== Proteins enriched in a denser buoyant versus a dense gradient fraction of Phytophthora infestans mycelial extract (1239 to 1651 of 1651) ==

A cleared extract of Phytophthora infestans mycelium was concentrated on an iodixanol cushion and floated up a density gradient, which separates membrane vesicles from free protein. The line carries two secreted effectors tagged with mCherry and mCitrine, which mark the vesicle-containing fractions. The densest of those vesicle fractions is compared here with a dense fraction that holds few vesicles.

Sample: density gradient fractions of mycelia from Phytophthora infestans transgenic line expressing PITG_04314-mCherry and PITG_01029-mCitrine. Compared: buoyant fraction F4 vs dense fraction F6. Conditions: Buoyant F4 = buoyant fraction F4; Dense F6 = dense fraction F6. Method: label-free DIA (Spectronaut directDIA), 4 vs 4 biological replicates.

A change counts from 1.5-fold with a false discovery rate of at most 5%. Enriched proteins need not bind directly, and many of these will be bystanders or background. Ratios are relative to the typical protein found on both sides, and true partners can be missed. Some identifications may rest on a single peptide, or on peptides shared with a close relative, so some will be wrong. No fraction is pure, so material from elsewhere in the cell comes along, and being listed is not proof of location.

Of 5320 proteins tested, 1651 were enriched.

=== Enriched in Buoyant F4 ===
gene_name	description	fold_change	same_direction_in
PITG_05498	heat shock protein 90, putative	5.6-fold	4/4
PITG_22989	mitogen-activated protein kinase kinase, putative	5.6-fold	4/4
PITG_07955	xaa-Pro dipeptidase, metalloprotease family M24B, putative	5.5-fold	4/4
PITG_06001	ATP-binding Cassette (ABC) superfamily	5.5-fold	4/4
PITG_00011	conserved hypothetical protein	5.5-fold	4/4
PITG_01471	beta-mannosidase, putative	5.5-fold	4/4
PITG_12099	serine protease family S09A, putative	5.5-fold	4/4
PITG_01131	conserved hypothetical protein	5.5-fold	4/4
PITG_08082	cytochrome b5	5.5-fold	4/4
PITG_15278	secreted RxLR effector peptide protein, putative	5.4-fold	4/4
PITG_16956	transglutaminase elicitor, putative	5.4-fold	4/4
PITG_09438	conserved hypothetical protein	5.4-fold	4/4
PITG_07638	phospholipase A2, putative	5.3-fold	4/4
PITG_12298	conserved hypothetical protein	5.3-fold	4/4
PITG_15745	adhesin-like protein	5.3-fold	4/4
PITG_09285	conserved hypothetical protein	5.3-fold	4/4
PITG_20206	ADP-ribosylation factor family	5.3-fold	4/4
PITG_07201	UDP-glucose:glycoprotein glucosyltransferase, putative	5.3-fold	4/4
PITG_03067	adenylate kinase	5.3-fold	4/4
PITG_06976	conserved hypothetical protein	5.3-fold	4/4
PITG_06808	trehalase, putative	5.3-fold	4/4
PITG_14783	secreted RxLR effector peptide protein, putative	5.3-fold	4/4
PITG_07171	calcineurin-like phosphoesterase, putative	5.3-fold	4/4
PITG_04450	Zinc (Zn2)-Iron (Fe2) Permease (ZIP) Family	5.2-fold	4/4
PITG_00148	programmed cell death 6-interacting protein, putative	5.2-fold	4/4
PITG_15657	conserved hypothetical protein	5.2-fold	4/4
PITG_09415	ethanolamine kinase, putative	5.2-fold	4/4
PITG_11060	conserved hypothetical protein	5.2-fold	4/4
PITG_16455	conserved hypothetical protein	5.2-fold	4/4
PITG_08470	diacylglycerol acyltransferase, putative	5.2-fold	4/4
PITG_13919	conserved hypothetical protein	5.2-fold	4/4
PITG_00058	protease inhibitor EpiC4	5.1-fold	4/4
PITG_10726	conserved hypothetical protein	5.1-fold	3/3
PITG_12541	conserved hypothetical protein	5.1-fold	4/4
PITG_04378	elicitin-like protein	5.1-fold	4/4
PITG_16312	vacuolar protein sorting-associated protein 53	5.1-fold	4/4
PITG_15621	conserved hypothetical protein	5.1-fold	4/4
PITG_06021	glucokinase, putative	5.1-fold	4/4
PITG_07289	phosphatidylinositol kinase	5.1-fold	4/4
PITG_20192	ORM1-like protein	5.1-fold	4/4
PITG_10979	elongation factor 1-gamma, putative	5-fold	4/4
PITG_14047	conserved hypothetical protein	5-fold	4/4
PITG_10971	protein kinase, putative	5-fold	4/4
PITG_02432	dolichyl-P-Man:Man(5)GlcNAc(2)-PP-dolichyl mannosyltransferase, putative	5-fold	4/4
PITG_11029	conserved hypothetical protein	5-fold	4/4
PITG_00352	pyruvate dehydrogenase kinase-like protein	5-fold	4/4
PITG_15078	actin-like protein	5-fold	4/4
PITG_02349	conserved hypothetical protein	5-fold	4/4
PITG_03404	conserved hypothetical protein	4.9-fold	4/4
PITG_10450	protein kinase, putative	4.9-fold	4/4
PITG_11890	putative GPI-anchored serine-threonine rich hypothetical protein	4.9-fold	3/3
PITG_14724	hypothetical protein	4.9-fold	3/3
PITG_13387	conserved hypothetical protein	4.9-fold	4/4
PITG_08570	serine protease family S28, putative	4.9-fold	4/4
PITG_06662	conserved hypothetical protein	4.9-fold	4/4
PITG_00214	conserved hypothetical protein	4.8-fold	3/3
PITG_01798	conserved hypothetical protein	4.8-fold	4/4
PITG_00566	uroporphyrinogen decarboxylase, putative	4.8-fold	4/4
PITG_19877	guanylate-binding protein, putative	4.8-fold	4/4
PITG_01966	conserved hypothetical protein	4.7-fold	4/4
PITG_11525	serine protease family S10, putative	4.7-fold	4/4
PITG_08795	conserved hypothetical protein	4.7-fold	4/4
PITG_08328	ubiquitin-conjugating enzyme E2, putative	4.7-fold	4/4
PITG_02024	conserved hypothetical protein	4.7-fold	4/4
PITG_02529	protein kinase, putative	4.7-fold	4/4
PITG_19023	NADH-cytochrome b5 reductase, putative	4.7-fold	4/4
PITG_07341	conserved hypothetical protein	4.6-fold	4/4
PITG_07506	Crinkler (CRN) family protein	4.6-fold	4/4
PITG_02458	conserved hypothetical protein	4.6-fold	4/4
PITG_08111	oxidoreductase htatip2-like protein	4.6-fold	4/4
PITG_16024	riboflavin synthase subunit alpha, putative	4.6-fold	4/4
PITG_07210	protein kinase	4.6-fold	4/4
PITG_12810	conserved hypothetical protein	4.6-fold	4/4
PITG_11205	Rab2 family GTPase, putative	4.6-fold	4/4
PITG_00089	GTP-binding protein SAR1	4.6-fold	4/4
PITG_12157	conserved hypothetical protein	4.5-fold	4/4
PITG_16740	conserved hypothetical protein	4.5-fold	4/4
PITG_18354	succinate dehydrogenase flavoprotein subunit, mitochondrial precursor	4.5-fold	4/4
PITG_03407	conserved hypothetical protein	4.5-fold	4/4
PITG_11460	conserved hypothetical protein	4.4-fold	4/4
PITG_18168	conserved hypothetical protein	4.4-fold	4/4
PITG_17701	conserved hypothetical protein	4.4-fold	4/4
PITG_06788	exoglucanase 1 precursor	4.4-fold	4/4
PITG_00570	phosphatidylserine synthase, putative	4.4-fold	4/4
PITG_06921	conserved hypothetical protein	4.4-fold	4/4
PITG_07967	protein kinase, putative	4.4-fold	4/4
PITG_10173	NADPH-cytochrome P450 reductase, putative	4.4-fold	4/4
PITG_00880	conserved hypothetical protein	4.4-fold	4/4
PITG_02039	EF-1 guanine nucleotide exchange domain-containing protein, putative	4.4-fold	4/4
PITG_02447	conserved hypothetical protein	4.4-fold	4/4
PITG_04668	polysaccharide lyase, putative	4.4-fold	4/4
PITG_02205	conserved hypothetical protein	4.4-fold	4/4
PITG_08044	conserved hypothetical protein	4.4-fold	4/4
PITG_05429	conserved hypothetical protein	4.4-fold	4/4
PITG_02683	calcineurin-like phosphoesterase, putative	4.3-fold	4/4
PITG_01867	splicing factor U2af large subunit, putative	4.3-fold	4/4
PITG_07904	pyrimidine 5'-nucleotidase (UMPH-1)-like protein	4.3-fold	4/4
PITG_11171	conserved hypothetical protein	4.3-fold	4/4
PITG_07068	conserved hypothetical protein	4.3-fold	4/4
PITG_10821	ubiquitin-specific protease, putative	4.3-fold	4/4
PITG_07972	conserved hypothetical protein	4.3-fold	4/4
PITG_10871	U1 small nuclear ribonucleoprotein C, putative	4.3-fold	4/4
PITG_01265	conserved hypothetical protein	4.3-fold	4/4
PITG_08172	conserved hypothetical protein	4.3-fold	4/4
PITG_11789	conserved hypothetical protein	4.3-fold	4/4
PITG_08831	ribonuclease 3, putative	4.3-fold	4/4
PITG_09370	conserved hypothetical protein	4.3-fold	4/4
PITG_20319	glycoside hydrolase, putative	4.2-fold	4/4
PITG_22117	transglutaminase elicitor-like protein	4.2-fold	4/4
PITG_00212	conserved hypothetical protein	4.2-fold	4/4
PITG_16245	RXLR effector family protein, putative	4.2-fold	3/3
PITG_04641	conserved hypothetical protein	4.2-fold	4/4
PITG_01683	conserved hypothetical protein	4.2-fold	4/4
PITG_14874	6 snRNA-associated Sm-like protein, putative	4.2-fold	4/4
PITG_15045	trans-2-enoyl-CoA reductase, putative	4.2-fold	4/4
PITG_09863	septum site-determining protein minD	4.2-fold	4/4
PITG_04691	pyridine nucleotide-disulphide oxidoreductase, putative	4.2-fold	4/4
PITG_00546	myosin-like protein	4.2-fold	4/4
PITG_12192	conserved hypothetical protein	4.2-fold	4/4
PITG_12919	conserved hypothetical protein	4.1-fold	4/4
PITG_18641	conserved hypothetical protein	4.1-fold	4/4
PITG_16490	conserved hypothetical protein	4.1-fold	4/4
PITG_03825	myosin-like protein	4.1-fold	4/4
PITG_13152	conserved hypothetical protein	4.1-fold	4/4
PITG_00462	pseudouridylate synthase, putative	4.1-fold	3/3
PITG_12819	carbohydrate esterase, putative	4-fold	4/4
PITG_08745	conserved hypothetical protein	4-fold	4/4
PITG_00375	haustorium-specific membrane protein, putative	4-fold	4/4
PITG_11226	conserved hypothetical protein	4-fold	4/4
PITG_10899	protein kinase, putative	4-fold	4/4
PITG_19606	conserved hypothetical protein	4-fold	4/4
PITG_17316	secreted RxLR effector peptide protein, putative	4-fold	4/4
PITG_06510	conserved hypothetical protein	4-fold	4/4
PITG_11013	guanylate kinase	4-fold	4/4
PITG_19164	Mitochondrial Protein Translocase (MPT) Family	4-fold	4/4
PITG_21397	ribose-phosphate pyrophosphokinase, putative	4-fold	4/4
PITG_16688	conserved hypothetical protein	4-fold	4/4
PITG_03168	hypothetical protein	4-fold	4/4
PITG_20200	vacuolar protein sorting-associated protein, putative	4-fold	4/4
PITG_15519	conserved hypothetical protein	4-fold	4/4
PITG_08022	threonine dehydratase, putative	3.9-fold	4/4
PITG_06566	long-chain-fatty-acid-CoA ligase, putative	3.9-fold	4/4
PITG_00910	EF-1 guanine nucleotide exchange domain-containing protein, putative	3.9-fold	4/4
PITG_06075	conserved hypothetical protein	3.9-fold	4/4
PITG_04452	H - or Na -translocating F-type, V-type and A-type ATPase (F-ATPase) Superfamily	3.9-fold	4/4
PITG_07063	conserved hypothetical protein	3.9-fold	4/4
PITG_05551	ribose-phosphate pyrophosphokinase, putative	3.9-fold	4/4
PITG_04427	conserved hypothetical protein	3.9-fold	4/4
PITG_12286	ADP-ribosylation factor family	3.9-fold	4/4
PITG_10255	polygalacturonase, putative	3.9-fold	4/4
PITG_13753	choline/Carnitine O-acyltransferase, putative	3.9-fold	4/4
PITG_15817	calpain-like protein	3.9-fold	4/4
PITG_02260	C2 domain-containing protein, putative	3.9-fold	4/4
PITG_11524	serine protease family S10, putative	3.8-fold	4/4
PITG_13166	conserved hypothetical protein	3.8-fold	4/4
PITG_02923	conserved hypothetical protein	3.8-fold	4/4
PITG_07077	lysophospholipid acyltransferase, putative	3.8-fold	4/4
PITG_06570	long-chain-fatty-acid-CoA ligase, putative	3.8-fold	4/4
PITG_05303	conserved hypothetical protein	3.8-fold	4/4
PITG_02948	conserved hypothetical protein	3.8-fold	4/4
PITG_14944	conserved hypothetical protein	3.8-fold	4/4
PITG_12057	RXLR effector family protein, putative	3.8-fold	4/4
PITG_08718	conserved hypothetical protein	3.8-fold	4/4
PITG_02034	zinc transporter, putative	3.8-fold	4/4
PITG_10921	conserved hypothetical protein	3.8-fold	4/4
PITG_14887	conserved hypothetical protein	3.8-fold	4/4
PITG_00490	protein phosphatase 2C, putative	3.8-fold	4/4
PITG_12912	phosphatidylinositol transfer protein beta isoform	3.8-fold	4/4
PITG_21146	conserved hypothetical protein	3.8-fold	4/4
PITG_07833	hypothetical protein	3.8-fold	4/4
PITG_01133	conserved hypothetical protein	3.8-fold	4/4
PITG_07409	conserved hypothetical protein	3.8-fold	4/4
PITG_10974	elongation factor 1-gamma, putative	3.7-fold	4/4
PITG_13319	myosin-like protein	3.7-fold	4/4
PITG_03409	serine protease family S10, putative	3.7-fold	4/4
PITG_04874	carbohydrate esterase, putative	3.7-fold	3/3
PITG_11044	protein phosphatase, putative	3.7-fold	4/4
PITG_16791	conserved hypothetical protein	3.7-fold	4/4
PITG_09727	conserved hypothetical protein	3.7-fold	4/4
PITG_03146	conserved hypothetical protein	3.7-fold	4/4
PITG_15398	conserved hypothetical protein	3.7-fold	4/4
PITG_12913	conserved hypothetical protein	3.7-fold	4/4
PITG_06755	acyl-CoA dehydrogenase/oxidase	3.7-fold	4/4
PITG_05446	pyridoxal-dependent decarboxylase, putative	3.7-fold	4/4
PITG_04822	inositol polyphosphate multikinase, putative	3.7-fold	4/4
PITG_14565	conserved hypothetical protein	3.7-fold	4/4
PITG_19737	3-mercaptopyruvate sulfurtransferase, putative	3.7-fold	4/4
PITG_10447	mitogen-activated protein kinase, putative	3.7-fold	4/4
PITG_00155	conserved hypothetical protein	3.7-fold	4/4
PITG_15955	epoxide hydrolase, putative	3.6-fold	4/4
PITG_14884	secreted RxLR effector peptide protein, putative	3.6-fold	4/4
PITG_05632	conserved hypothetical protein	3.6-fold	4/4
transcript=PITG_04314-mCherry		3.6-fold	4/4
PITG_15394	serine protease family S33, putative	3.6-fold	4/4
PITG_11750	serine/threonine protein phosphatase 2A 59 kDa regulatory subunit B' gamma, putative	3.6-fold	4/4
PITG_01849	dual specificity phosphatase, putative	3.6-fold	4/4
PITG_21508	conserved hypothetical protein	3.6-fold	4/4
PITG_19589	Crinkler (CRN) family protein	3.6-fold	3/3
PITG_13666	conserved hypothetical protein	3.6-fold	4/4
PITG_15884	guanylate-binding protein, putative	3.6-fold	4/4
PITG_13334	conserved hypothetical protein	3.5-fold	3/3
PITG_14230	calcium-transporting ATPase sarcoplasmic/endoplasmic reticulum type, putative	3.5-fold	4/4
PITG_12295	copine, putative	3.5-fold	4/4
PITG_01349	Type II (General) Secretory Pathway (IISP) Family	3.5-fold	4/4
PITG_04062	alkyldihydroxyacetonephosphate synthase, peroxisomal, putative	3.5-fold	4/4
PITG_07278	protein kinase, putative	3.5-fold	4/4
PITG_03400	crinkler (CRN) family protein, putative	3.5-fold	4/4
PITG_08461	conserved hypothetical protein	3.5-fold	4/4
PITG_16981	thrombospondin-like protein	3.5-fold	4/4
PITG_17461	Rab11 family GTPase, putative	3.5-fold	4/4
PITG_01985	iron/zinc purple acid phosphatase-like protein	3.4-fold	4/4
PITG_14593	conserved hypothetical protein	3.4-fold	4/4
PITG_06920	SEC1 family transporter SLY1	3.4-fold	4/4
PITG_04506	protein kinase	3.4-fold	4/4
PITG_12948	conserved hypothetical protein	3.4-fold	4/4
PITG_07027	isocitrate lyase	3.4-fold	4/4
PITG_08438	serine/arginine repetitive matrix protein, putative	3.4-fold	4/4
PITG_18656	conserved hypothetical protein	3.4-fold	4/4
PITG_09770	conserved hypothetical protein	3.4-fold	4/4
PITG_22057	conserved hypothetical protein	3.4-fold	4/4
PITG_03582	serine protease family S01B, putative	3.4-fold	4/4
PITG_16066	conserved hypothetical protein	3.3-fold	3/3
PITG_17333	serine/threonine protein kinase	3.3-fold	4/4
PITG_15409	conserved hypothetical protein	3.3-fold	4/4
PITG_07843	protein disulfide-isomerase, putative	3.3-fold	4/4
PITG_20374	conserved hypothetical protein	3.3-fold	4/4
PITG_00166	phosphoserine phosphatase	3.3-fold	4/4
PITG_20043	conserved hypothetical protein	3.3-fold	4/4
PITG_03716	conserved hypothetical protein	3.3-fold	4/4
PITG_02707	serine protease family S01A, putative	3.3-fold	4/4
PITG_20041	conserved hypothetical protein	3.3-fold	4/4
PITG_19122	conserved hypothetical protein	3.3-fold	4/4
PITG_01702	conserved hypothetical protein	3.2-fold	4/4
PITG_07136	serine protease family S33, putative	3.2-fold	4/4
PITG_00978	conserved hypothetical protein	3.2-fold	4/4
PITG_07700	conserved hypothetical protein	3.2-fold	4/4
PITG_13686	Sulfate Permease (SulP) Family	3.2-fold	4/4
PITG_12670	conserved hypothetical protein	3.2-fold	4/4
PITG_18735	vacuolar protein sorting-associated protein, putative	3.2-fold	4/4
PITG_13273	conserved hypothetical protein	3.2-fold	4/4
PITG_03639	cellulose binding elicitor lectin (CBEL), putative	3.2-fold	4/4
PITG_02229	conserved hypothetical protein	3.2-fold	4/4
PITG_17725	conserved hypothetical protein	3.2-fold	4/4
PITG_02663	conserved hypothetical protein	3.2-fold	4/4
PITG_02698	conserved hypothetical protein	3.2-fold	4/4
PITG_13853	conserved hypothetical protein	3.2-fold	4/4
PITG_00450	conserved hypothetical protein	3.2-fold	4/4
PITG_03827	conserved hypothetical protein	3.2-fold	4/4
PITG_01208	trifunctional enzyme subunit beta, mitochondrial precursor	3.2-fold	4/4
PITG_12110	peroxisomal targeting signal 1 receptor, putative	3.2-fold	4/4
PITG_04934	enoyl-CoA hydratase/isomerase family, putative	3.2-fold	4/4
PITG_01514	protoporphyrinogen oxidase, putative	3.2-fold	4/4
PITG_19769	conserved hypothetical protein	3.2-fold	4/4
PITG_00160	conserved hypothetical protein	3.2-fold	4/4
PITG_22719	phosphatidylinositol kinase (PIK-G2)	3.1-fold	4/4
PITG_10794	conserved oligomeric Golgi complex subunit 6, putative	3.1-fold	4/4
PITG_21182	apoptosis-inducing factor 1, putative	3.1-fold	4/4
PITG_09817	ribose-phosphate pyrophosphokinase	3.1-fold	4/4
PITG_02975	conserved hypothetical protein	3.1-fold	4/4
PITG_01761	proline oxidase, putative	3.1-fold	4/4
PITG_15052	conserved hypothetical protein	3.1-fold	4/4
PITG_19268	conserved hypothetical protein	3.1-fold	4/4
PITG_02253	isovaleryl-CoA dehydrogenase, putative	3.1-fold	4/4
PITG_07411	conserved hypothetical protein	3-fold	4/4
PITG_00629	conserved hypothetical protein	3-fold	4/4
PITG_06220	conserved hypothetical protein	3-fold	4/4
PITG_09609	conserved hypothetical protein	3-fold	4/4
PITG_00482	conserved hypothetical protein	3-fold	4/4
PITG_11263	conserved hypothetical protein	3-fold	4/4
PITG_15749	conserved hypothetical protein	2.9-fold	4/4
PITG_12661	conserved hypothetical protein	2.9-fold	4/4
PITG_00189	conserved hypothetical protein	2.9-fold	4/4
PITG_12667	conserved hypothetical protein	2.9-fold	4/4
PITG_15652	H/ACA ribonucleoprotein complex subunit, putative	2.9-fold	4/4
PITG_04640	translation elongation factor 1-alpha, putative	2.9-fold	4/4
PITG_10240	pirin, putative	2.9-fold	4/4
PITG_13960	endoribonuclease L-PSP, putative	2.9-fold	4/4
PITG_20378	conserved hypothetical protein	2.9-fold	4/4
PITG_10410	SCP-like extracellular protein	2.9-fold	4/4
PITG_10087	conserved hypothetical protein	2.9-fold	4/4
PITG_06906	conserved hypothetical protein	2.8-fold	4/4
PITG_00020	conserved hypothetical protein	2.8-fold	4/4
PITG_01982	conserved hypothetical protein	2.8-fold	4/4
PITG_17068	conserved hypothetical protein	2.8-fold	4/4
PITG_06693	trifunctional enzyme subunit alpha, putative	2.8-fold	4/4
PITG_06114	conserved hypothetical protein	2.8-fold	4/4
PITG_17834	phospholipid hydroperoxide glutathione peroxidase, putative	2.8-fold	4/4
PITG_09367	sterol 3-beta-glucosyltransferase, putative	2.8-fold	4/4
PITG_00262	nuclear pore complex protein Nup93-like protein	2.8-fold	4/4
PITG_11857	C2 domain-containing protein, putative	2.8-fold	4/4
PITG_11012	conserved hypothetical protein	2.8-fold	4/4
PITG_14379	conserved hypothetical protein	2.8-fold	4/4
PITG_00256	conserved hypothetical protein	2.8-fold	4/4
PITG_18420	protein kinase, putative	2.7-fold	4/4
PITG_10016	conserved hypothetical protein	2.7-fold	4/4
PITG_03850	conserved hypothetical protein	2.7-fold	4/4
PITG_15463	lamin-like protein	2.7-fold	4/4
PITG_21277	conserved hypothetical protein	2.7-fold	4/4
PITG_02858	L-allo-threonine aldolase	2.7-fold	4/4
PITG_01991	conserved hypothetical protein	2.7-fold	4/4
PITG_23006	hybrid signal transduction histidine kinase, putative	2.7-fold	4/4
PITG_10034	fatty acyl-CoA reductase, putative	2.7-fold	4/4
PITG_17137	conserved hypothetical protein	2.6-fold	4/4
PITG_09378	conserved hypothetical protein	2.6-fold	4/4
PITG_12348	conserved hypothetical protein	2.6-fold	4/4
PITG_10414	conserved hypothetical protein	2.6-fold	4/4
PITG_02428	15-hydroxyprostaglandin dehydrogenase	2.6-fold	4/4
PITG_06619	ADP-ribosylation factor family	2.6-fold	4/4
PITG_07192	conserved hypothetical protein	2.6-fold	4/4
PITG_06732	acyl-CoA dehydrogenase, putative	2.6-fold	4/4
PITG_08188	conserved hypothetical protein	2.6-fold	4/4
PITG_12141	H - or Na -translocating F-type, V-type and A-type ATPase (F-ATPase) Superfamily	2.6-fold	4/4
PITG_06817	inactive ubiquitin carboxyl-terminal hydrolase, putative	2.6-fold	4/4
PITG_17135	arginine n-methyltransferase, putative	2.6-fold	4/4
PITG_13551	creatine kinase, mitochondrial precursor	2.6-fold	4/4
PITG_01174	conserved hypothetical protein	2.6-fold	4/4
PITG_18746	conserved hypothetical protein	2.5-fold	4/4
PITG_07380	glutamate synthase, putative	2.5-fold	4/4
PITG_08094	inorganic pyrophosphatase	2.5-fold	4/4
PITG_17349	conserved hypothetical protein	2.5-fold	4/4
PITG_01477	myosin-like protein	2.5-fold	4/4
PITG_04248	NPP1-like protein	2.5-fold	4/4
PITG_03738	2-isopropylmalate synthase	2.5-fold	4/4
PITG_20281	GTP-dependent nucleic acid-binding protein engD	2.5-fold	4/4
PITG_19128	conserved hypothetical protein	2.4-fold	4/4
PITG_08919	conserved hypothetical protein	2.4-fold	4/4
PITG_00593	monooxygenase, putative	2.4-fold	4/4
PITG_08880	ADP-ribosylation factor family	2.4-fold	4/4
PITG_07925	exportin-5-like protein	2.4-fold	4/4
PITG_01714	conserved hypothetical protein	2.3-fold	4/4
PITG_06703	conserved hypothetical protein	2.3-fold	4/4
PITG_16854	conserved hypothetical protein	2.3-fold	4/4
PITG_01043	3-phosphoinositide-dependent protein kinase, putative	2.3-fold	4/4
PITG_04624	conserved hypothetical protein	2.3-fold	4/4
PITG_12259	lysosomal Pro-X carboxypeptidase, putative	2.3-fold	4/4
PITG_19851	myb-like DNA-binding protein, putative	2.3-fold	4/4
PITG_16453	conserved hypothetical protein	2.3-fold	4/4
PITG_01755	conserved hypothetical protein	2.3-fold	4/4
PITG_12682	cytochrome c	2.3-fold	4/4
PITG_03815	FAD-dependent oxidoreductase domain-containing protein, putative	2.3-fold	4/4
PITG_02588	conserved hypothetical protein	2.3-fold	4/4
PITG_02629	nucleolin, putative	2.3-fold	4/4
PITG_16360	lysosomal Pro-X carboxypeptidase, putative	2.3-fold	4/4
PITG_06783	quinolinate synthetase A protein, putative	2.3-fold	4/4
PITG_14587	conserved hypothetical protein	2.2-fold	4/4
PITG_07308	rRNA 2'-O-methyltransferase fibrillarin, putative	2.2-fold	4/4
PITG_13165	D-3-phosphoglycerate dehydrogenase, putative	2.2-fold	4/4
PITG_02902	carbohydrate esterase, putative	2.2-fold	4/4
PITG_00787	CRM1 C terminal Exportin 1-like protein	2.2-fold	4/4
PITG_19178	13 kDa ribonucleoprotein-associated protein	2.2-fold	4/4
PITG_05476	flavin-binding monooxygenase-like protein	2.2-fold	4/4
PITG_02210	phenylalanine-4-hydroxylase, henna-like protein	2.2-fold	4/4
PITG_07790	peroxisomal (S)-2-hydroxy-acid oxidase, putative	2.2-fold	4/4
PITG_07792	ATP synthase subunit delta', putative	2.2-fold	4/4
PITG_15248	catalase	2.2-fold	4/4
PITG_01171	signal recognition particle, putative	2.2-fold	4/4
PITG_12691	conserved hypothetical protein	2.2-fold	4/4
PITG_07275	conserved hypothetical protein	2.2-fold	4/4
PITG_16969	conserved oligomeric Golgi complex subunit, putative	2.1-fold	4/4
PITG_04395	pre-mRNA-processing protein, putative	2.1-fold	4/4
PITG_16021	conserved hypothetical protein	2.1-fold	4/4
PITG_08681	elongation factor G, mitochondrial precursor	2.1-fold	4/4
PITG_21597	conserved hypothetical protein	2.1-fold	4/4
PITG_19234	choline/Carnitine O-acyltransferase, putative	2.1-fold	4/4
PITG_03620	histidinol-phosphate aminotransferase, putative	2.1-fold	4/4
PITG_14589	choline-phosphate cytidylyltransferase B	2.1-fold	4/4
PITG_02586	conserved hypothetical protein	2.1-fold	4/4
PITG_02827	ras-like GTP-binding protein	2.1-fold	4/4
PITG_11138	fumarate reductase flavoprotein subunit, putative	2-fold	4/4
PITG_00177	allantoicase	2-fold	4/4
PITG_14743	conserved hypothetical protein	2-fold	4/4
PITG_07283	threonine dehydratase catabolic, putative	2-fold	4/4
PITG_03252	alpha-soluble NSF attachment protein, putative	2-fold	4/4
PITG_01694	peptidyl-prolyl cis-trans isomerase 1	2-fold	4/4
PITG_03410	acetolactate synthase small subunit, putative	2-fold	4/4
PITG_03483	splicing factor U2af large subunit, putative	2-fold	4/4
PITG_00163	threonine dehydratase, mitochondrial precursor	2-fold	4/4
PITG_17549	myosin-like protein	2-fold	4/4
PITG_07573	conserved hypothetical protein	2-fold	4/4
PITG_09404	myosin-like protein	1.9-fold	4/4
PITG_05552	heat shock protein 75 kDa, mitochondrial precursor	1.9-fold	4/4
PITG_00680	conserved hypothetical protein	1.9-fold	4/4
PITG_04125	glycosyl transferase, putative	1.9-fold	4/4
PITG_06772	ATP-binding cassette sub-family F member 1	1.9-fold	4/4
PITG_09702	conserved hypothetical protein	1.9-fold	4/4
PITG_00183	dynamin-2	1.9-fold	4/4
PITG_09296	sterol 3-beta-glucosyltransferase, putative	1.9-fold	4/4
PITG_08657	conserved hypothetical protein	1.9-fold	4/4
PITG_18317	phospholipid hydroperoxide glutathione peroxidase, putative	1.9-fold	4/4
PITG_15242	phosphate acetyltransferase	1.9-fold	4/4
PITG_03836	conserved hypothetical protein	1.9-fold	4/4
PITG_01317	conserved hypothetical protein	1.9-fold	4/4
PITG_09955	acyl-CoA dehydrogenase family member 9, mitochondrial precursor	1.9-fold	4/4
PITG_08749	conserved hypothetical protein	1.9-fold	4/4
PITG_02642	pyruvate dehydrogenase	1.8-fold	4/4
PITG_07656	ubiquitin-specific protease, putative	1.8-fold	4/4
PITG_03101	conserved hypothetical protein	1.8-fold	4/4
PITG_13301	H - or Na -translocating F-type, V-type and A-type ATPase (F-ATPase) Superfamily	1.8-fold	4/4
PITG_09793	small cysteine rich protein SCR108	1.8-fold	4/4
PITG_04065	glycerol-3-phosphate dehydrogenase	1.8-fold	4/4
PITG_01255	eukaryotic translation initiation factor 5, putative	1.8-fold	4/4
PITG_05991	FKBP-type peptidyl-prolyl cis-trans isomerase, putative	1.8-fold	4/4
PITG_00912	3-hydroxyisobutyrate dehydrogenase, putative	1.7-fold	4/4
PITG_01535	myosin-like protein	1.7-fold	4/4
PITG_14231	importin subunit alpha, putative	1.7-fold	4/4
PITG_10942	conserved hypothetical protein	1.7-fold	4/4
PITG_09413	sterol 3-beta-glucosyltransferase, putative	1.7-fold	4/4
PITG_01427	DEAD/DEAH box RNA helicase, putative	1.7-fold	4/4
PITG_06263	H/ACA ribonucleoprotein complex subunit 4	1.7-fold	4/4
PITG_02137	serine/threonine-protein phosphatase 2A 65 kDa regulatory subunit A, putative	1.6-fold	4/4
PITG_14563	ubiquinone biosynthesis monooxygenase, putative	1.6-fold	4/4
PITG_05534	nucleolar protein Nop56	1.6-fold	4/4
PITG_11767	phosphoacetylglucosamine mutase, putative	1.5-fold	4/4